# Rattus norvegicus Prps1 (Ribose-phosphate pyrophosphokinase 1)

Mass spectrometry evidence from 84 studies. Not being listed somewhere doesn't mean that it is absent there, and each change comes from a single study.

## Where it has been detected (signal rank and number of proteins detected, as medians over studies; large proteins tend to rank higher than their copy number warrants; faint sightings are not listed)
  INS-1 cells	#450 of 5000 (1 study)
  medial amygdala	#440 of 4500 (1 study)
  cultured neuronal cells	#610 of 6300 (1 study)
  cerebral cortex	#510 of 3900 (1 study)
  frontal cortex	#620 of 5800 (2 studies, 230 to 1000)
  oligodendrocyte precursor cells	#490 of 3400 (1 study)
  ependymal cells	#290 of 1100 (1 study)
  spleen	#460 of 2600 (1 study)
  visual cortex	#400 of 1900 (1 study)
  brain	#510 of 3000 (8 studies, middle half 380 to 980)
  hippocampus	#650 of 4600 (8 studies, middle half 570 to 1000)
  neocortex	#550 of 3300 (1 study)
  RCS cells	#580 of 3400 (1 study)
  cochlea	#480 of 2000 (1 study)
  PC12 cells	#650 of 3600 (3 studies, 320 to 1600)
  medial prefrontal cortex	#740 of 4500 (1 study)
  spinal cord	#920 of 5500 (4 studies, 64 to 3700)
  right atrium	#950 of 5700 (1 study)
  astrocytes	#760 of 3700 (1 study)
  cortical neurons	#730 of 3300 (2 studies, 700 to 760)
  INS-1E cells	#1000 of 6300 (2 studies, 790 to 1300)
  thymus	#810 of 3800 (1 study)
  left ventricle	#970 of 5400 (1 study)
  lung	#960 of 5100 (3 studies, 810 to 2200)
  trigeminal ganglion	#980 of 4800 (1 study)
  right ventricle	#1000 of 5300 (1 study)
  left atrium	#1100 of 5600 (1 study)
  submandibular gland	#1100 of 4700 (1 study)
  heart ventricle	#730 of 2100 (1 study)
  primitive heart tube	#1400 of 7100 (1 study)
  heart	#1100 of 4200 (9 studies, middle half 820 to 1400)
  C6 cells	#600 of 1300 (1 study)
  nucleus accumbens	#1300 of 5900 (2 studies, 940 to 1600)
  heart primordium	#1400 of 7200 (1 study)
  NR8383 cells	#1300 of 6000 (1 study)
  retina	#450 of 690 (1 study)
  atrial cardiomyocytes	#1200 of 4400 (1 study)
  cerebrospinal fluid	#590 of 990 (1 study)
  cardiomyocyte-neuron co-culture	#950 of 2500 (1 study)
  cardiomyocytes	#1200 of 4000 (3 studies, 1100 to 1800)
  kidney tubules	#1500 of 5900 (1 study)
  neurointermediate lobe of pituitary	#1800 of 7800 (1 study)
  cardiac fibroblasts	#1100 of 2800 (1 study)
  testis	#1200 of 3000 (4 studies, 550 to 1500)
  primary hepatocytes	#1000 of 2200 (1 study)
  spinal dorsal horn	#940 of 1700 (1 study)
  prostate	#1400 of 3900 (1 study)
  glomerulus	#1900 of 6200 (1 study)
  skeletal muscle	#1200 of 2600 (2 studies, 700 to 1800)
  liver	#1300 of 3000 (10 studies, middle half 1200 to 1500)
  lateral septum	#1500 of 3800 (1 study)
  kidney	#1600 of 4000 (4 studies, 820 to 2700)
  cerebellum molecular layer	#1900 of 5100 (1 study)
  heart left ventricle	#1500 of 2800 (1 study)
  INS-1 832/13 cells	#1800 of 3200 (1 study)
  cerebellar white matter	#2400 of 4900 (1 study)
  bone marrow mesenchymal stromal cells	#3300 of 7300 (1 study)

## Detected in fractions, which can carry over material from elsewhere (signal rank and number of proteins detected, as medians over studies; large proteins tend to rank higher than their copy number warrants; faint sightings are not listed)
  brain, synaptic vesicles	#300 of 3200 (1 study)
  cultured neurons, membranes	#350 of 2300 (1 study)
  frontal cortex, synaptosomes	#1200 of 6700 (1 study)
  cultured neuronal cells, culture medium	#770 of 2900 (1 study)
  hippocampus, synaptoneurosomes	#1100 of 3800 (1 study)

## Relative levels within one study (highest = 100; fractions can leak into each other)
  brain 100, testis 60, spleen 60, kidney 37, down to liver 28
  testis 100, skeletal muscle 65, lung 54, kidney 41
  fractions of INS-1E cells: whole 100, cytoplasm 44, nucleus 18, membranes 11

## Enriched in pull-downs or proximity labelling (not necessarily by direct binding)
  Tent5a wild-type pull-down vs uninduced control pull-down, in anti-HA pull-downs from rat INS-1E cells: quantified only in Tent5a WT (n=4)

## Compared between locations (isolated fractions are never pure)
  brain vs liver, in Rattus norvegicus: 2x higher (n=3)
  cytoplasm vs total lysate, in Rattus norvegicus INS-1E cells: 2.9x lower (n=3)
  membrane fraction vs total lysate, in Rattus norvegicus INS-1E cells: 8.6x lower (n=3)
  nucleus vs total lysate, in Rattus norvegicus INS-1E cells: 4.4x lower (n=3)
  liver vs brain, in Rattus norvegicus: 3.8x lower (n=8, technical repeats)
  leg muscle vs kidney, in Rattus norvegicus: 1.7x higher (n=4)
  testis vs liver, both fresh frozen, in Rattus norvegicus: 1.5x higher (n=4)
  testis vs kidney, in Rattus norvegicus: 2.5x higher (n=4)